== Canis lupus PDIA3 – Protein disulfide-isomerase [E2RD86] ==

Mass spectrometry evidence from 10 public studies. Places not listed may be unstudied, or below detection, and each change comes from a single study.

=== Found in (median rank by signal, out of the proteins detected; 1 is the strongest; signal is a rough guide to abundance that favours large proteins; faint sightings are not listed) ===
- endothelial colony-forming cells — #66 of 7200 (1 study)
- SI-6 cells (Canis lupus familiaris with Influenza A virus) — #34 of 1300 (1 study)
- MDCK cells (Canis lupus familiaris with Influenza A virus) — #34 of 1300 (1 study)
- mammary tumor — #75 of 2000 (1 study)
- mammary gland stroma — #73 of 160 (1 study)
- cerebrospinal fluid — #550 of 1000 (1 study)

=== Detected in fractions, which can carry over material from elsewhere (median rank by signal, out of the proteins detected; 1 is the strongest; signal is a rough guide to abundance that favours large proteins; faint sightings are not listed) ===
- duodenum, mucus — #65 of 3300 (1 study)
- jejunum, mucus — #71 of 3500 (1 study)
- ileum, mucus — #70 of 3100 (1 study)
- cecum, mucus — #81 of 2700 (1 study)
- distal colon, mucus — #100 of 3600 (1 study)
- proximal colon, mucus — #100 of 3200 (1 study)
- adipose-derived mesenchymal stem cells, culture medium — #56 of 580 (2 studies, 55 to 58)
- dog uterine stromal cells, extracellular vesicles — #630 of 2200 (1 study)

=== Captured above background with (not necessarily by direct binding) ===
- anti-GFP pull-downs from MDCK-C7 cells expressing tagged human claudins or GFP; claudin 14 pull-down vs GFP alone: 2.2x (n=4)